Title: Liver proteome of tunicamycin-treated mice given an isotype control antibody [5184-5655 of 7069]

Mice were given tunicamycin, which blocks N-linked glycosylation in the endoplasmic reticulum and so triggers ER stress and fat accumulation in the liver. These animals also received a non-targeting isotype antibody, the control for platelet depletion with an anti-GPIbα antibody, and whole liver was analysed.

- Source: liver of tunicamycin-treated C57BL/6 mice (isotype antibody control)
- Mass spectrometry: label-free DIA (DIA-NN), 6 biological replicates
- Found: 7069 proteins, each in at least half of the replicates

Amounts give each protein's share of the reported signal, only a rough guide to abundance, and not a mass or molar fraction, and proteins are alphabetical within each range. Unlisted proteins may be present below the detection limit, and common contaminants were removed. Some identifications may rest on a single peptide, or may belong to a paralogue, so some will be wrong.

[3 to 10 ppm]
Protein AATF (Aatf); Multidrug resistance-associated protein 1 (Abcc1); Actin-binding LIM protein 1 (Ablim1); Arf-GAP with coiled-coil, ANK repeat and PH domain-containing protein 2 (Acap2); tRNA-specific adenosine deaminase 1 (Adat1); Beta-adducin (Add2/Add1); Adhesion G protein-coupled receptor E1 (Adgre1); All-trans-retinol dehydrogenase [NAD(+)] ADH7 (Adh7); Adipose-secreted signaling protein (Adissp); 1-acyl-sn-glycerol-3-phosphate acyltransferase alpha (Agpat1); 1-acyl-sn-glycerol-3-phosphate acyltransferase epsilon (Agpat5); Alkyldihydroxyacetonephosphate synthase, peroxisomal (Agps); Agrin (Agrn); LIM domain-containing protein ajuba (Ajuba); Aldehyde dehydrogenase family 3 member B1 (Aldh3b1); Polyunsaturated fatty acid lipoxygenase ALOX12 (Alox12); Anaphase-promoting complex subunit 4 (Anapc4); Anaphase-promoting complex subunit 7 (Anapc7); Protein angel homolog 2 (Angel2); ADP-ribosylation factor-related protein 1 (Arfrp1); Rho GTPase-activating protein 18 (Arhgap18); Rho GTPase-activating protein 45 (Arhgap45); Rho guanine nucleotide exchange factor 2 (Arhgef2); Rho guanine nucleotide exchange factor 5 (Arhgef5); Armadillo-like helical domain-containing protein 3 (Armh3).
Arylsulfatase G (Arsg); Arf-GAP with SH3 domain, ANK repeat and PH domain-containing protein 1 (Asap1); Autophagy-related protein 2 homolog A (Atg2a); Autophagy-related protein 2 homolog B (Atg2b); Copper-transporting ATPase 1 (Atp7a); Probable phospholipid-transporting ATPase IIA (Atp9a/Atp9b); ATR-interacting protein (Atrip); Ataxin-3 (Atxn3); Tyrosine-protein kinase BAZ1B (Baz1b); Branched-chain-amino-acid aminotransferase, mitochondrial (Bcat2); Bcl-2-like protein 1 (Bcl2l1); BCL-6 corepressor (Bcor); Breakpoint cluster region protein (Bcr); Protein bicaudal D homolog 2 (Bicd2); Bridge-like lipid transfer protein family member 3B (Bltp3b); Basic helix-loop-helix ARNT-like protein 1 (Bmal1); Bone morphogenetic protein 1 (Bmp1); Integrator complex assembly factor BRAT1 (Brat1); Bromodomain-containing protein 2 (Brd2); Bromodomain-containing protein 4 (Brd4); Seipin (Bscl2); 18S rRNA (guanine-N(7))-methyltransferase (Bud23); Complement C1q subcomponent subunit B (C1qb); Guanine nucleotide exchange factor C9orf72 homolog (C9orf72); Calcium/calmodulin-dependent protein kinase type 1 (Camk1).
Calcium/calmodulin-dependent protein kinase type II subunit gamma (Camk2g); Protein CASC3 (Casc3); Coiled-coil domain-containing protein 137 (Ccdc137); Coiled-coil domain-containing protein 97 (Ccdc97); Cyclin-T1 (Ccnt1); CD151 antigen (Cd151); Antigen-presenting glycoprotein CD1d1 (Cd1d1); CD99 antigen (Cd99); Cadherin-related family member 5 (Cdhr5); Cyclin-dependent kinase 16 (Cdk16/Cdk18/Cdk17); Cyclin-dependent kinase 2 (Cdk2); Cyclin-dependent kinase 4 inhibitor C (Cdkn2c); CCAAT/enhancer-binding protein zeta (Cebpz); Protein CEBPZOS (Cebpzos); Centrosomal protein of 170 kDa protein B (Cep170b); Centrosomal protein 43 (Cep43); Centrin-3 (Cetn3); Chromodomain-helicase-DNA-binding protein 1 (Chd1); Chromodomain-helicase-DNA-binding protein 1-like (Chd1l); Chromodomain-helicase-DNA-binding protein 8 (Chd8); Claudin domain-containing protein 1 (Cldnd1); C-type lectin domain family 1 member B (Clec1b); CCR4-NOT transcription complex subunit 11 (Cnot11); CCR4-NOT transcription complex subunit 7 (Cnot7); Protein canopy homolog 4 (Cnpy4).
Collagen alpha-2(I) chain (Col1a2); Collagen alpha-2(IV) chain (Col4a2); COMM domain-containing protein 6 (Commd6); COP9 signalosome complex subunit 7b (Cops7b); Protein cereblon (Crbn); Dihydropyrimidinase-related protein 1 (Crmp1/Dpysl3); Crooked neck-like protein 1 (Crnkl1); Cryptochrome-1 (Cry1/Cry2); Cryptochrome-2 (Cry2); Gamma-crystallin N (Crygn); Transcriptional repressor CTCF (Ctcf); CBP80/20-dependent translation initiation factor (Ctif); Cytoplasmic tRNA 2-thiolation protein 1 (Ctu1); Neuferricin (Cyb5d2); Cytochrome b5 reductase 4 (Cyb5r4); Uncharacterized protein C6orf47 homolog (D17h6s53e); UPF0462 protein C4orf33 homolog (D3Ertd751e); Leydig cell tumor 10 kDa protein homolog (D8Ertd738e); Diacylglycerol lipase-beta (Daglb); Death-associated protein kinase 1 (Dapk1); DDB1- and CUL4-associated factor 5 (Dcaf5); DDB1- and CUL4-associated factor 6 (Dcaf6); DENN domain-containing protein 1A (Dennd1a); Protein DENND6A (Dennd6a); DEP domain-containing protein 7 (Depdc7).
DNA fragmentation factor subunit alpha (Dffa); Diacylglycerol kinase theta (Dgkq); Dehydrogenase/reductase SDR family member 13 (Dhrs13); ATP-dependent RNA helicase DHX58 (Dhx58); Endoribonuclease Dicer (Dicer1); Disco-interacting protein 2 homolog A (Dip2a); DIS3-like exonuclease 1 (Dis3l); DnaJ homolog subfamily C member 15 (Dnajc15); DnaJ homolog subfamily C member 22 (Dnajc22); DnaJ homolog subfamily C member 24 (Dnajc24); Dipeptidase 1 (Dpep1); Diphthine methyltransferase (Dph7); DNA damage-regulated autophagy modulator protein 2 (Dram2); Dual specificity tyrosine-phosphorylation-regulated kinase 1A (Dyrk1a); Protein ecdysoneless homolog (Ecd); Polycomb protein EED (Eed); Elongation factor 1-alpha 2 (Eef1a2); Endonuclease/exonuclease/phosphatase family domain-containing protein 1 (Eepd1); Eukaryotic translation initiation factor 4E-binding protein 2 (Eif4ebp2); Band 4.1-like protein 1 (Epb41l1); Protein 4.2 (Epb42); Enhancer of polycomb homolog 2 (Epc2); Laforin (Epm2a); Epsin-2 (Epn2); Endothelial cell-selective adhesion molecule (Esam).
ESF1 homolog (Esf1); Exonuclease 3'-5' domain-containing protein 2 (Exd2); Constitutive coactivator of peroxisome proliferator-activated receptor gamma (Fam120b); Extracellular serine/threonine protein kinase FAM20C (Fam20c); Protein FAM3A (Fam3a); Protein FAM50A (Fam50a); Fanconi-associated nuclease 1 (Fan1); F-box/LRR-repeat protein 4 (Fbxl4); F-box only protein 7 (Fbxo7); Protein fem-1 homolog B (Fem1b); Fasciculation and elongation protein zeta-2 (Fez2); Acidic fibroblast growth factor intracellular-binding protein (Fibp); Protein FMC1 homolog (Fmc1); Formin-like protein 2 (Fmnl2); Formin-binding protein 4 (Fnbp4); Fibronectin type III domain containing protein 3C1 (Fndc3c1); Folylpolyglutamate synthase, mitochondrial (Fpgs); Protein FRA10AC1 homolog (Fra10ac1); Protein FRG1 (Frg1); FERM domain-containing protein 8 (Frmd8); Tyrosine-protein kinase Fyn (Fyn); Polypeptide N-acetylgalactosaminyltransferase 4 (Galnt4/Galnt2); Transcriptional repressor p66-beta (Gatad2b); Non-lysosomal glucosylceramidase (Gba2); Glycerophosphodiester phosphodiesterase 1 (Gde1).
ADP-ribosylation factor-binding protein GGA2 (Gga2/Gga3/Gga1); GH3 domain-containing protein (Ghdc); Glucose-induced degradation protein 8 homolog (Gid8); GRB10-interacting GYF protein 1 (Gigyf1); ARF GTPase-activating protein GIT2 (Git2); Gap junction beta-2 protein (Gjb2); Glucosamine-6-phosphate deaminase 2 (Gnpda2); GPALPP motifs-containing protein 1 (Gpalpp1); Glutathione peroxidase 7 (Gpx7); Glycogen synthase kinase-3 alpha (Gsk3a); General transcription factor IIE subunit 2 (Gtf2e2); General transcription factor IIH subunit 4 (Gtf2h4); GTP-binding protein 2 (Gtpbp2); Hereditary hemochromatosis protein homolog (Hfe); Protein HID1 (Hid1); BLOC-3 complex member HPS1 (Hps1); Hyaluronidase-2 (Hyal2); Interferon-related developmental regulator 1 (Ifrd1); Intraflagellar transport protein 25 homolog (Ift25); Inhibitor of nuclear factor kappa-B kinase subunit beta (Ikbkb); Interleukin-6 receptor subunit beta (Il6st); Protein ILRUN (Ilrun); U3 small nucleolar ribonucleoprotein protein IMP3 (Imp3); Inositol polyphosphate-5-phosphatase A (Inpp5a); Phosphatidylinositol 3,4,5-trisphosphate 5-phosphatase 2 (Inppl1).
Integrator complex subunit 10 (Ints10); Integrator complex subunit 14 (Ints14); Integrator complex subunit 2 (Ints2); Integrator complex subunit 4 (Ints4); Iron-responsive element-binding protein 2 (Ireb2); Interferon regulatory factor 2-binding protein 1 (Irf2bp1); Interferon-stimulated gene 20 kDa protein (Isg20); E3 ubiquitin-protein ligase Itchy (Itch); T-cell immunomodulatory protein (Itfg1); Integrin alpha-IIb (Itga2b); Inositol-tetrakisphosphate 1-kinase (Itpk1); Josephin-2 (Josd2); Protein JTB (Jtb); KAT8 regulatory NSL complex subunit 1-like protein (Kansl1l); Lysine-specific demethylase 3B (Kdm3b); Kelch-like ECH-associated protein 1 (Keap1); Uncharacterized protein KIAA0513 (Kiaa0513); Uncharacterized protein KIAA2013 (Kiaa2013); Kinesin-like protein KIF16B (Kif16b/Kif1c/Kif13a); Kelch domain-containing protein 7A (Klhdc7a); Histone-lysine N-methyltransferase 2A (Kmt2a); KRR1 small subunit processome component homolog (Krr1); Ragulator complex protein LAMTOR5 (Lamtor5); LIM domain-containing protein 2 (Limd2); Octanoyl-[acyl-carrier-protein]:protein N-octanoyltransferase LIPT2, mitochondrial (Lipt2).
Protein LKAAEAR1 (Lkaaear1); Protein LLP homolog (Llph); G-protein coupled receptor-associated protein LMBRD2 (Lmbrd2); Phosphatidate phosphatase LPIN2 (Lpin2); Leucine-rich repeat-containing protein 41 (Lrrc41); Volume-regulated anion channel subunit LRRC8A (Lrrc8a); Volume-regulated anion channel subunit LRRC8D (Lrrc8d); Lymphocyte-specific protein 1 (Lsp1); Leucine zipper protein 1 (Luzp1); Lysosomal-trafficking regulator (Lyst); Membrane-associated guanylate kinase, WW and PDZ domain-containing protein 3 (Magi3); Mitogen-activated protein kinase kinase kinase kinase 5 (Map4k5); N6-Methyl-AMP deaminase (Mapda); Mitogen-activated protein kinase 11 (Mapk11); Mitogen-activated protein kinase 12 (Mapk12); Microtubule-associated protein RP/EB family member 2 (Mapre2); Meiosis regulator and mRNA stability factor 1 (Marf1); Serine/threonine-protein kinase MARK2 (Mark2); DNA replication licensing factor MCM2 (Mcm2); DNA replication licensing factor MCM5 (Mcm5); Hepatocyte growth factor receptor (Met); Ribosome assembly protein METTL17, mitochondrial (Mettl17); tRNA N(3)-cytidine methyltransferase METTL2 (Mettl2); N(6)-adenosine-methyltransferase catalytic subunit METTL3 (Mettl3); [F-actin]-monooxygenase MICAL2 (Mical2).
MAP kinase-interacting serine/threonine-protein kinase 1 (Mknk1); Protein MMS22-like (Mms22l); Mortality factor 4-like protein 1 (Morf4l1); Motile sperm domain-containing protein 1 (Mospd1); Double-strand break repair protein MRE11 (Mre11); MORF4 family-associated protein 1 (Mrfap1); Large ribosomal subunit protein mL52 (Mrpl52); Myocardin-related transcription factor B (Mrtfb/Mrtfa); DNA mismatch repair protein Msh2 (Msh2); DNA mismatch repair protein Msh6 (Msh6); Metastasis-associated protein MTA3 (Mta3); Phosphatidylinositol-3-phosphate phosphatase MTMR1 (Mtmr1); Phosphatidylinositol-3,5-bisphosphate 3-phosphatase MTMR4 (Mtmr4); 5-taurinomethyluridine-[tRNA] synthase subunit MTO1, mitochondrial (Mto1); Peptide chain release factor 1, mitochondrial (Mtrf1); Protein MTSS 1 (Mtss1); Musculoskeletal embryonic nuclear protein 1 (Mustn1); Myosin regulatory light polypeptide 9 (Myl9); Unconventional myosin-Ig (Myo1g/Myo1d); N-alpha-acetyltransferase 20 (Naa20); N-alpha-acetyltransferase 38, NatC auxiliary subunit (Naa38); Protein NATD1 (Natd1); Neurobeachin-like protein 2 (Nbeal2); Next to BRCA1 gene 1 protein (Nbr1); Condensin-2 complex subunit H2 (Ncaph2).
Neutrophil cytosol factor 1 (Ncf1); Kinetochore protein NDC80 homolog (Ndc80); Arginine-hydroxylase NDUFAF5, mitochondrial (Ndufaf5); NADH dehydrogenase (ubiquinone) complex I, assembly factor 6 (Ndufaf6); Nectin-1 (Nectin1); Nuclear factor NF-kappa-B p100 subunit (Nfkb2); Ephexin-1 (Ngef); NHS-like protein 1 (Nhsl1); Protein Niban 2 (Niban2); MKI67 FHA domain-interacting nucleolar phosphoprotein (Nifk); NF-kappa-B inhibitor-interacting Ras-like protein 2 (Nkiras2); Nucleolar complex protein 4 homolog (Noc4l); Nucleolar protein 11 (Nol11); Nitric oxide synthase-interacting protein (Nosip); Neurogenic locus notch homolog protein 2 (Notch2); COUP transcription factor 2 (Nr2f2/Nr2f6); Nuclear receptor subfamily 2 group F member 6 (Nr2f6); Nuclear receptor-binding protein 2 (Nrbp2); 7-methylguanosine phosphate-specific 5'-nucleotidase (Nt5c3b); Nuclear pore complex protein Nup160 (Nup160); Nuclear pore complex protein Nup88 (Nup88); Nuclear valosin-containing protein-like (Nvl); Out at first protein homolog (Oaf); Oxysterol-binding protein-related protein 11 (Osbpl11); Prolyl 4-hydroxylase subunit alpha-3 (P4ha3).
Poly(A) polymerase alpha (Papola); Protein mono-ADP-ribosyltransferase PARP16 (Parp16); Protein PAT1 homolog 1 (Patl1); mRNA (2'-O-methyladenosine-N(6)-)-methyltransferase (Pcif1); Protein RRP5 homolog (Pdcd11); Myomegalin (Pde4dip); Retinal rod rhodopsin-sensitive cGMP 3',5'-cyclic phosphodiesterase subunit delta (Pde6d); Platelet endothelial cell adhesion molecule (Pecam1); Peroxisome assembly protein 12 (Pex12); Prefoldin subunit 5 (Pfdn5); PHD finger protein 6 (Phf6); Phosphoethanolamine/phosphocholine phosphatase (Phospho1); Phosphatidylinositol 4-kinase beta (Pi4kb); Phosphatidylinositol 4,5-bisphosphate 3-kinase catalytic subunit beta isoform (Pik3cb); 1-phosphatidylinositol 4,5-bisphosphate phosphodiesterase beta-1 (Plcb1); Plasminogen receptor (KT) (Plgrkt); Phospholipid phosphatase 1 (Plpp1); Plexin-B1 (Plxnb1); Protein O-glucosyltransferase 2 (Poglut2); DNA polymerase subunit gamma-2 (Polg2); DNA-directed RNA polymerase I subunit RPA2 (Polr1b); DNA-directed RNA polymerase III subunit RPC6 (Polr3f); Ribonuclease P protein subunit p29 (Pop4); Liprin-alpha-2 (Ppfia2); Peptidyl-prolyl cis-trans isomerase-like 3 (Ppil3).
Serine/threonine-protein phosphatase 2A 65 kDa regulatory subunit A beta isoform (Ppp2r1b); Calcineurin subunit B type 1 (Ppp3r1); DNA primase large subunit (Prim2); cGMP-dependent protein kinase 1 (Prkg1); Protein PRRC2B (Prrc2b); PH and SEC7 domain-containing protein 3 (Psd3); Tyrosine-protein phosphatase non-receptor type 3 (Ptpn3); Receptor-type tyrosine-protein phosphatase F (Ptprf); tRNA pseudouridine synthase-like 1 (Pusl1); PX domain-containing protein kinase-like protein (Pxk); Glycogen phosphorylase, muscle form (Pygm); Protein C3orf33 homolog (Q8BN57); Uncharacterized protein C6orf132 homolog (Q91Z58); Protein Njmu-R1 (Q9CYI0); Uncharacterized protein C11orf98 homolog (Q9D937); Ras-related protein Rab-13 (Rab13); Ras-related protein Rab-19 (Rab19/Rab43); Rab-3A-interacting protein (Rab3ip); Ras GTPase-activating protein 3 (Rasa3); RB1-inducible coiled-coil protein 1 (Rb1cc1); RNA binding protein fox-1 homolog 2 (Rbfox2); RNA-binding protein 12B-B (Rbm12b2/Rbm12b1); RNA-binding protein 28 (Rbm28); RCC1 and BTB domain-containing protein 2 (Rcbtb2); Regulator of chromosome condensation (Rcc1).
RNA 3'-terminal phosphate cyclase-like protein (Rcl1); CapZ-interacting protein (Rcsd1); Proto-oncogene c-Rel (Rel); RAB11-binding protein RELCH (Relch); RNA exonuclease 4 (Rexo4); Replication factor C subunit 3 (Rfc3); Ral guanine nucleotide dissociation stimulator-like 3 (Rgl3); Rho-related GTP-binding protein RhoF (Rhof); Rapamycin-insensitive companion of mTOR (Rictor); Serine/threonine-protein kinase RIO1 (Riok1); Serine/threonine-protein kinase RIO2 (Riok2); Ribonuclease 4 (Rnase4); Ribonuclease H2 subunit B (Rnaseh2b); E3 ubiquitin-protein ligase RNF125 (Rnf125); RING finger protein 141 (Rnf141); RNA-binding region-containing protein 3 (Rnpc3); RPA-interacting protein (Rpain); Large ribosomal subunit protein uL30-like 1 (Rpl7l1); Ribonuclease P protein subunit p40 (Rpp40); Ribosomal RNA processing protein 1 homolog B (Rrp1b); RING finger and SPRY domain-containing protein 1 (Rspry1); Arginine/serine-rich coiled-coil protein 2 (Rsrc2); Protein S100-A1 (S100a1); Serum amyloid A-2 protein (Saa2); Sterile alpha motif domain-containing protein 9-like (Samd9l).
Protein strawberry notch homolog 1 (Sbno1/Sbno2); SR-related and CTD-associated factor 8 (Scaf8); Protein-associating with the carboxyl-terminal domain of ezrin (Scyl3); Signal peptidase complex catalytic subunit SEC11C (Sec11c); Semaphorin-4C (Sema4c); Serine incorporator 1 (Serinc1); Thyroxine-binding globulin (Serpina7); N-lysine methyltransferase SETD6 (Setd6); Sideroflexin-3 (Sfxn3); SH3 domain-binding protein 5 (Sh3bp5); SH3 domain-containing protein 19 (Sh3d19); SH3 and multiple ankyrin repeat domains protein 3 (Shank3); Leucine-rich repeat protein SHOC-2 (Shoc2); Signal-induced proliferation-associated protein 1 (Sipa1); Tyrosine-protein phosphatase non-receptor type substrate 1 (Sirpa); Solute carrier family 12 member 4 (Slc12a4); Mitochondrial adenyl nucleotide antiporter SLC25A24 (Slc25a24); Long-chain fatty acid transport protein 1 (Slc27a1); Zinc transporter 6 (Slc30a6); Adenosine 3'-phospho 5'-phosphosulfate transporter 2 (Slc35b3); GDP-fucose transporter 1 (Slc35c1); Large neutral amino acids transporter small subunit 4 (Slc43a2); Multidrug and toxin extrusion protein 1 (Slc47a1); Mothers against decapentaplegic homolog 1 (Smad1/Smad5); Structural maintenance of chromosomes protein 4 (Smc4).
Structural maintenance of chromosomes flexible hinge domain-containing protein 1 (Smchd1); Serine/threonine-protein kinase SMG1 (Smg1); Telomerase-binding protein EST1A (Smg6); Nonsense-mediated mRNA decay factor SMG8 (Smg8); Small integral membrane protein 8 (Smim8); SPARC-related modular calcium-binding protein 1 (Smoc1); Spermine synthase (Sms); Sorting nexin-14 (Snx14); Sorting nexin-24 (Snx24); Sorting nexin-8 (Snx8); Son of sevenless homolog 1 (Sos1); Nuclear autoantigen Sp-100 (Sp100); SPARC (Sparc); Cytospin-A (Specc1l); Protein SPT2 homolog (Spty2d1); Splicing regulatory glutamine/lysine-rich protein 1 (Srek1); Protein phosphatase Slingshot homolog 3 (Ssh3); Cohesin subunit SA-1 (Stag1); Signal-transducing adaptor protein 2 (Stap2); Serine/threonine-protein kinase 16 (Stk16); Serine/threonine-protein kinase 38-like (Stk38l); Serine/threonine-protein kinase 4 (Stk4); STE20-related kinase adapter protein beta (Stradb); Syntaxin-16 (Stx16); Syntaxin-binding protein 5 (Stxbp5).
Syntaxin-binding protein 6 (Stxbp6); Formylglycine-generating enzyme (Sumf1); SUN domain-containing protein 2 (Sun2); FACT complex subunit SPT16 (Supt16h); Synergin gamma (Synrg); Transforming acidic coiled-coil-containing protein 2 (Tacc2); Transcription initiation factor TFIID subunit 12 (Taf12); F-box-like/WD repeat-containing protein TBL1XR1 (Tbl1xr1); Transducin beta-like protein 3 (Tbl3); T-cell activation inhibitor, mitochondrial (TCAIM); Transcription factor 20 (Tcf20); Transcobalamin-2 (Tcn2); Tudor domain-containing protein 7 (Tdrd7); Transforming growth factor-beta receptor-associated protein 1 (Tgfbrap1); Thy-1 membrane glycoprotein (Thy1); Putative divalent cation/proton antiporter TMEM165 (Tmem165); Transmembrane protein 176B (Tmem176b); Transmembrane protein 238 (Tmem238); Transmembrane protein 245 (Tmem245); Mechanosensitive cation channel TMEM63B (Tmem63b); Transmembrane protein 87A (Tmem87a); Traf2 and NCK-interacting protein kinase (Tnik/Map4k4/Mink1); TNFAIP3-interacting protein 1 (Tnip1); DNA topoisomerase 2-alpha (Top2a/Top2b); DNA topoisomerase 3-alpha (Top3a/Top3b).
Torsin-1B (Tor1b); TOX high mobility group box family member 4 (Tox4); Apoptosis-stimulating of p53 protein 2 (Tp53bp2); Tumor protein D53 (Tpd52l1); E3 ubiquitin-protein ligase TRIM65 (Trim65); tRNA methyltransferase 10 homolog A (Trmt10a); Short transient receptor potential channel 4 (Trpc4/Trpc5); tRNA-splicing endonuclease subunit Sen15 (Tsen15); Tetratricopeptide repeat protein 17 (Ttc17); Tetratricopeptide repeat protein 19, mitochondrial (Ttc19); Tetratricopeptide repeat protein 7A (Ttc7a); Tetratricopeptide repeat protein 8 (Ttc8); Tetratricopeptide repeat protein 9C (Ttc9c); Gamma-tubulin complex component 2 (Tubgcp2); Gamma-tubulin complex component 3 (Tubgcp3); Gamma-tubulin complex component 4 (Tubgcp4); Thioredoxin domain-containing protein 9 (Txndc9); tRNA wybutosine-synthesizing protein 5 (Tyw5); Ubiquitin-associated domain-containing protein 1 (Ubac1); Ubiquitin-conjugating enzyme E2 J2 (Ube2j2); Ubiquitin-conjugating enzyme E2 Q1 (Ube2q1); UBX domain-containing protein 8 (Ubxn8); Ubiquitin-conjugating enzyme E2 variant 3 (Uevld); Serine/threonine-protein kinase ULK3 (Ulk3); Ubiquitin carboxyl-terminal hydrolase 33 (Usp33).
U3 small nucleolar RNA-associated protein 25 homolog (Utp25); Something about silencing protein 10 (Utp3); U3 small nucleolar RNA-associated protein 6 homolog (Utp6); Proto-oncogene vav (Vav1); Vascular cell adhesion protein 1 (Vcam1); Vacuolar protein sorting-associated protein 37A (Vps37a); WD repeat-containing protein 37 (Wdr37); WD repeat-containing protein 75 (Wdr75); WAS/WASL-interacting protein family member 2 (Wipf2); Pre-mRNA-splicing regulator WTAP (Wtap); WW domain-containing oxidoreductase (Wwox); DNA repair protein XRCC4 (Xrcc4); Protein yippee-like 5 (Ypel5); Zinc finger and BTB domain-containing protein 20 (Zbtb20); Zinc finger CCCH domain-containing protein 13 (Zc3h13); Palmitoyltransferase ZDHHC18 (Zdhhc18); AN1-type zinc finger protein 1 (Zfand1); Zinc finger FYVE domain-containing protein 16 (Zfyve16); Zinc finger protein 219 (Znf219); Zinc finger protein 830 (Znf830); Zinc finger HIT domain-containing protein 2 (Znhit2); Protein zyg-11 homolog B (Zyg11b).